# Homo sapiens CAB39 Calcium-binding protein 39 (entries 1 to 231 of 927)

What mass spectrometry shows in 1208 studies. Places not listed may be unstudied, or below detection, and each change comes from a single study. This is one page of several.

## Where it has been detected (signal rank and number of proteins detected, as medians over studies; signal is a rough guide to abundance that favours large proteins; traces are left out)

- HMy2.C1R cells: no. 420 of 7700 (1 study)
- LNCaP AI cells: no. 540 of 6700 (1 study)
- OKF6/TERT1 cells: no. 440 of 4100 (1 study)
- SEM cells: no. 630 of 8100 (1 study)
- low-density neutrophils: no. 420 of 3200 (1 study)
- U1 cells (Homo sapiens with Human immunodeficiency virus 1): no. 600 of 6400 (1 study)
- soleus muscle: no. 510 of 4700 (2 studies, 310 to 720)
- K029A cells: no. 630 of 6600 (1 study)
- limbal epithelial stem cells: no. 510 of 4100 (1 study)
- bronchial epithelial cells (Homo sapiens with Severe acute respiratory syndrome coronavirus 2): no. 590 of 5400 (1 study)
- neutrophils: no. 440 of 2900 (5 studies, 280 to 470)
- MAST109 cells: no. 780 of 8700 (1 study)
- H441 cells: no. 730 of 7600 (3 studies, 380 to 1300)
- bronchial epithelial cells (Homo sapiens with Severe acute respiratory syndrome-related coronavirus): no. 620 of 5400 (1 study)
- premotor cortex: no. 520 of 3700 (1 study)
- induced regulatory T cells: no. 500 of 3500 (1 study)
- lymphoma cell lines: no. 820 of 9100 (1 study)
- trigeminal ganglion: no. 420 of 2300 (1 study)
- KCNR cells: no. 820 of 8700 (1 study)
- CD4+ CAR-T cells: no. 640 of 5100 (1 study)
- telencephalic organoids: no. 680 of 5900 (1 study)
- Mast97 cells: no. 840 of 8700 (1 study)
- LGG275 astrocytoma cells: no. 660 of 5300 (1 study)
- uterine fluid: no. 450 of 2400 (1 study)
- OECM-1 cells: no. 750 of 6700 (1 study)
- type 2 skeletal muscle fibers: no. 400 of 1900 (1 study)
- LS1034 cells: no. 830 of 7900 (1 study)
- HEK293T cells (Homo sapiens with Severe acute respiratory syndrome coronavirus 2): no. 680 of 5200 (1 study)
- T2 cells: no. 650 of 4700 (1 study)
- activated CD4+ T cells: no. 560 of 3400 (1 study)
- blood neutrophils: no. 560 of 3500 (10 studies, middle half 440 to 800)
- bronchial epithelial cells: no. 710 of 5500 (1 study)
- KM12L4a cells: no. 730 of 5600 (1 study)
- naive T cells: no. 730 of 5400 (1 study)
- testis: no. 760 of 5700 (1 study)
- EGI-1 cells: no. 760 of 5800 (1 study)
- Capan-2 cells: no. 600 of 3700 (2 studies, 390 to 820)
- patient-derived tumoroids: no. 820 of 6600 (1 study)
- NCI-H1568 cells: no. 850 of 7200 (1 study)
- cultured adipocytes: no. 780 of 6000 (1 study)
- BLM cells: no. 890 of 7700 (1 study)
- SD-1 cells: no. 770 of 5700 (1 study)
- SNU-423 cells: no. 840 of 6600 (1 study)
- CD8+ CAR-T cells: no. 840 of 6400 (1 study)
- double-positive cells: no. 810 of 5800 (1 study)
- temporal cortex: no. 740 of 4800 (2 studies, 690 to 790)
- HPAF-II cells: no. 660 of 3800 (2 studies, 550 to 770)
- GAMG cells: no. 900 of 7000 (2 studies, 680 to 1100)
- Panc 10.05 cells: no. 800 of 5500 (1 study)
- MDA-MB-231-LM2 cells: no. 810 of 5600 (1 study)
- MCF7 and T47D cells: no. 930 of 7400 (1 study)
- substantia nigra: no. 790 of 5200 (1 study)
- Merkel cell carcinoma xenograft tumor (Homo sapiens with Mus musculus): no. 1100 of 11000 (1 study)
- memory T cells: no. 820 of 5500 (1 study)
- OCI-Ly1 cells: no. 980 of 7900 (1 study)
- iPSC-derived dopaminergic neurons: no. 1000 of 8800 (1 study)
- neurons: no. 840 of 5800 (1 study)
- epithelial cells: no. 600 of 2900 (1 study)
- SNU-C5 cells (Homo sapiens with Escherichia coli): no. 1100 of 9100 (1 study)
- low-grade serous ovarian cancer cells: no. 670 of 3400 (1 study)
- THP-1 macrophages (Homo sapiens with Vaccinia virus): no. 1000 of 7200 (1 study)
- intestinal epithelial cell monolayers: no. 870 of 5500 (1 study)
- SET-2 cells: no. 910 of 5900 (1 study)
- vertebra bone marrow: no. 870 of 5400 (1 study)
- iPSC-derived astrocytes (Homo sapiens with JC polyomavirus): no. 1000 of 7600 (1 study)
- THP-1 macrophages: no. 860 of 5200 (8 studies, middle half 500 to 980)
- H1975 cells: no. 650 of 3000 (1 study)
- neural progenitor cells: no. 1000 of 7300 (3 studies, 240 to 1700)
- placenta barrier model: no. 1000 of 7000 (1 study)
- NCI-H1975 cells: no. 900 of 5500 (2 studies, 870 to 930)
- microglia: no. 1000 of 7200 (1 study)
- SNU-C5 cells: no. 1100 of 8000 (1 study)
- blood platelets: no. 620 of 2600 (4 studies, 440 to 800)
- peripheral blood mononuclear cells: no. 940 of 5900 (5 studies, 820 to 1400)
- platelets: no. 710 of 3300 (6 studies, 310 to 1400)
- metastatic pancreatic ductal adenocarcinoma tumor: no. 1000 of 7000 (1 study)
- monocyte-derived macrophages: no. 820 of 4300 (9 studies, middle half 590 to 1400)
- WM239A cells: no. 1100 of 7200 (1 study)
- iPSC-derived macrophages: no. 840 of 4500 (4 studies, 530 to 1600)
- NALM-6 cells: no. 1100 of 8100 (1 study)
- bile: no. 580 of 2000 (2 studies, 440 to 720)
- dentate gyrus: no. 900 of 4900 (1 study)
- MRC-5 cells: no. 880 of 4700 (2 studies, 620 to 1100)
- cerebral cortex: no. 950 of 5500 (5 studies, 850 to 2500)
- esophagus: no. 990 of 5800 (3 studies, 980 to 1600)
- germinal vesicle oocytes: no. 1000 of 6000 (1 study)
- SW1990 cells: no. 1100 of 7000 (1 study)
- MEG-01 cells: no. 1100 of 7300 (2 studies, 680 to 1600)
- colorectal cancer organoids: no. 1000 of 6200 (3 studies, 640 to 1300)
- ocular surface: no. 520 of 1600 (1 study)
- sensorimotor cortex: no. 750 of 3200 (1 study)
- tear fluid: no. 690 of 2700 (6 studies, 570 to 1200)
- type 1 skeletal muscle fibers: no. 570 of 1900 (1 study)
- iPSC-derived neuronal cells: no. 1200 of 7600 (1 study)
- HUVEC: no. 1100 of 6500 (5 studies, 890 to 1400)
- brain: no. 930 of 4900 (4 studies, 520 to 1200)
- Calu-3 cells (Homo sapiens with Severe acute respiratory syndrome coronavirus 2): no. 1100 of 7400 (4 studies, 660 to 1900)
- HaCaT cells: no. 1100 of 7100 (4 studies, 870 to 2100)
- CHME3 cells: no. 820 of 3800 (1 study)
- monocytes: no. 730 of 2900 (4 studies, 630 to 2200)
- N/TERT keratinocytes: no. 930 of 4700 (1 study)
- kidney tubular epithelial cells: no. 1300 of 9200 (1 study)
- dermal microvascular endothelial cells: no. 1100 of 6700 (2 studies, 890 to 1400)
- THP-1 cells (Homo sapiens with Mycobacterium marinum): no. 760 of 3100 (1 study)
- organotypic epidermis: no. 1100 of 6700 (1 study)
- K562 cells: no. 1100 of 5900 (23 studies, middle half 680 to 1700)
- HFFF2 cells: no. 1100 of 6700 (1 study)
- pluripotent stem cell-derived neurons: no. 880 of 4100 (1 study)
- pelvis bone marrow: no. 1000 of 5500 (1 study)
- HaCaT cells (Homo sapiens with Human alphaherpesvirus 1): no. 1100 of 5800 (1 study)
- T cells: no. 850 of 3700 (7 studies, 600 to 1400)
- pelvis: no. 1000 of 5400 (1 study)
- pleura: no. 1000 of 5500 (1 study)
- MCF10A cells: no. 1100 of 5600 (9 studies, middle half 1000 to 1400)
- iPSC-derived neural cells: no. 1300 of 8300 (1 study)
- CD4+ T cells: no. 1000 of 5200 (4 studies, 700 to 2500)
- iPSC-derived microglia: no. 990 of 4800 (4 studies, 590 to 1600)
- tumor interstitial fluid: no. 680 of 2200 (1 study)
- skeletal muscle fibers: no. 700 of 2400 (5 studies, 570 to 740)
- leukemic stem/progenitor cells: no. 1300 of 7800 (1 study)
- UT-7 cells: no. 1100 of 5900 (1 study)
- occipital cortex: no. 890 of 3800 (1 study)
- SKOV3-IP1 cells: no. 1100 of 6300 (1 study)
- glioma stem cells: no. 1200 of 7000 (3 studies, 1100 to 1900)
- SW1463 cells: no. 1300 of 8600 (1 study)
- hematopoietic stem cells: no. 850 of 3500 (1 study)
- white matter: no. 870 of 3600 (3 studies, 560 to 1900)
- skin organoid epidermis: no. 1200 of 7100 (1 study)
- CD8+ T cells: no. 740 of 2600 (3 studies, 450 to 780)
- HFFF-TERT fibroblasts (Homo sapiens with human cytomegalovirus): no. 1100 of 5800 (1 study)
- tumor-associated macrophages: no. 1000 of 4700 (2 studies, 790 to 1200)
- cervical squamous cell carcinoma cells: no. 1200 of 6300 (1 study)
- U-87 MG cells: no. 1300 of 7900 (2 studies)
- MRC-5 cells (Homo sapiens with Simian adenovirus Y25 with Severe acute respiratory syndrome coronavirus 2): no. 1100 of 5900 (1 study)
- luminal progenitor cells: no. 1100 of 5800 (1 study)
- KBM-7 cells: no. 1300 of 7500 (1 study)
- CD4+CCR6+ T cells: no. 1000 of 5000 (1 study)
- MV4-11 cells: no. 1200 of 6300 (6 studies, 620 to 1300)
- SK-MEL-147 cells: no. 1300 of 8000 (1 study)
- stratum corneum: no. 890 of 3500 (1 study)
- A549 cells (Homo sapiens with Simian adenovirus Y25 with Severe acute respiratory syndrome coronavirus 2): no. 1200 of 6400 (1 study)
- teratoma: no. 870 of 3400 (1 study)
- cancer-associated fibroblasts: no. 1200 of 6700 (2 studies, 1000 to 1400)
- middle temporal gyrus: no. 860 of 3200 (1 study)
- 293T cells (Homo sapiens with Severe acute respiratory syndrome coronavirus 2): no. 1300 of 7600 (1 study)
- pancreatic tumor: no. 1400 of 8200 (2 studies, 1300 to 1500)
- gingival crevicular fluid (Homo sapiens with microbial community): no. 750 of 2500 (1 study)
- MM6 cells: no. 1200 of 5900 (1 study)
- monocytes (Homo sapiens with Zika virus): no. 810 of 2800 (1 study)
- LM2 cells: no. 1300 of 7400 (1 study)
- PC-3 cells: no. 1100 of 5200 (9 studies, middle half 980 to 1400)
- iPSC-derived myoblasts: no. 1200 of 5700 (1 study)
- ABC-1 cells: no. 880 of 3300 (1 study)
- frontal cortex: no. 920 of 3700 (5 studies, 450 to 1200)
- OE33 cells: no. 1000 of 4600 (2 studies, 890 to 1200)
- sputum: no. 660 of 1800 (3 studies, 330 to 770)
- T-ALL cells: no. 1300 of 7500 (1 study)
- HPAC cells: no. 1000 of 4300 (2 studies, 820 to 1200)
- BT-474 cells: no. 1200 of 5800 (4 studies, 790 to 2400)
- NCI-H660 cells: no. 1500 of 9500 (1 study)
- Mono-Mac-6 cells: no. 1200 of 6000 (1 study)
- brainstem: no. 980 of 4000 (1 study)
- fibroblasts (Homo sapiens with Murine respirovirus): no. 1300 of 7300 (1 study)
- THP-1 cells (Homo sapiens with Semliki Forest virus): no. 1100 of 4900 (1 study)
- EBC-1 cells: no. 1100 of 5000 (2 studies, 590 to 1600)
- EOL-1 cells: no. 1200 of 5900 (1 study)
- temporal lobe: no. 960 of 3800 (1 study)
- epidermis of skin equivalent: no. 950 of 3700 (1 study)
- infrarenal aorta: no. 760 of 2300 (1 study)
- MDA-MB-415 cells: no. 1000 of 4000 (1 study)
- blood outgrowth endothelial cells: no. 1500 of 8300 (1 study)
- skin-derived mast cells: no. 1000 of 4100 (1 study)
- nasal mucosa: no. 1000 of 4000 (1 study)
- jejunal mucosa: no. 1300 of 6400 (1 study)
- skeletal muscle: no. 740 of 2100 (17 studies, middle half 570 to 830)
- PLB-985 cells: no. 1200 of 5900 (1 study)
- JeKo-1 cells: no. 1200 of 5500 (1 study)
- NB4 cells: no. 1100 of 4900 (2 studies, 1100 to 1200)
- embryoid bodies: no. 1400 of 7200 (1 study)
- RPE1 cells: no. 1100 of 4600 (3 studies, 900 to 1500)
- head and neck squamous cell carcinoma tumor: no. 1600 of 9200 (1 study)
- AMO-1 cells: no. 1200 of 5300 (1 study)
- naive pluripotent stem cells: no. 1100 of 4300 (1 study)
- AML blasts: no. 1200 of 5800 (2 studies, 750 to 1700)
- Huh7 cells (Homo sapiens with MERS coronavirus): no. 1300 of 6900 (1 study)
- U937 cells: no. 1200 of 5400 (6 studies, 840 to 2300)
- CFPAC-1 cells: no. 780 of 2300 (1 study)
- MOLM-13 cells: no. 1300 of 5800 (3 studies, 1000 to 1800)
- mobilized peripheral blood CD34+ cells: no. 1500 of 8300 (1 study)
- OCI-AML5 cells: no. 1300 of 5900 (1 study)
- enteroids: no. 1300 of 6300 (1 study)
- SCC61 cells: no. 960 of 3300 (1 study)
- brain endothelial cells: no. 1500 of 8500 (1 study)
- renal proximal tubular epithelial cells (Homo sapiens with BK polyomavirus): no. 1400 of 7500 (1 study)
- cerebellum: no. 1000 of 3700 (5 studies, 750 to 1500)
- H1792 cells: no. 910 of 2900 (1 study)
- HT-29 cells: no. 1500 of 7500 (5 studies, 570 to 1600)
- medulla oblongata: no. 920 of 2900 (1 study)
- Jurkat cells: no. 1300 of 5900 (18 studies, middle half 1100 to 1500)
- KM12C cells: no. 1400 of 6800 (1 study)
- surgical drain fluid: no. 700 of 1700 (1 study)
- VCaP cells: no. 1400 of 6300 (2 studies, 1100 to 1600)
- LS180 cells: no. 1800 of 11000 (1 study)
- 2-cell embryo: no. 1300 of 6100 (1 study)
- HEL92.1.7 cells: no. 1300 of 5800 (1 study)
- carotid artery: no. 800 of 2200 (1 study)
- AGS cells: no. 1300 of 5300 (3 studies, 1200 to 1400)
- SKM-1 cells: no. 1300 of 6000 (1 study)
- BT-20 cells: no. 1300 of 6000 (2 studies, 1100 to 1600)
- RPTEC/TERT1 cells: no. 1000 of 3300 (2 studies, 890 to 1100)
- dorsolateral prefrontal cortex: no. 930 of 2800 (1 study)
- iPSC-derived retinal pigment epithelium: no. 1500 of 7600 (1 study)
- hESC-derived organoids: no. 1500 of 7200 (1 study)
- AsPC-1 cells: no. 1100 of 4000 (3 studies, 910 to 1100)
- HGEK-16 gingival keratinocytes (Homo sapiens with Aggregatibacter aphrophilus with Aggregatibacter actinomycetemcomitans): no. 1000 of 3300 (1 study)
- liver endothelial cells: no. 1600 of 8400 (1 study)
- vertebra: no. 1300 of 5700 (1 study)
- jejunal enterocytes: no. 1400 of 6200 (1 study)
- intestinal organoid monolayers (Homo sapiens with microbial community): no. 1400 of 6300 (1 study)
- A431 cells: no. 1400 of 6200 (4 studies, 1100 to 2800)
- AML cells: no. 1400 of 5800 (4 studies, 1200 to 2400)
- induced neurons: no. 1400 of 5900 (5 studies, 1000 to 2100)
- RD cells: no. 1600 of 7700 (2 studies, 1300 to 1800)
- HGEK-16 gingival keratinocytes: no. 980 of 3100 (1 study)
- mammary epithelial and breast cancer cell lines: no. 1200 of 4300 (1 study)
- PL-21 cells: no. 1300 of 5700 (1 study)
- KG-1a cells: no. 1400 of 6000 (1 study)
- RS4;11 cells: no. 1400 of 5800 (1 study)
- pancreatic cancer cells: no. 1500 of 7000 (2 studies, 1400 to 1700)
- HGEK-16 gingival keratinocytes (Homo sapiens with Aggregatibacter aphrophilus): no. 1000 of 3300 (1 study)
- WaGa cells (Homo sapiens with Merkel cell polyomavirus): no. 1200 of 4200 (1 study)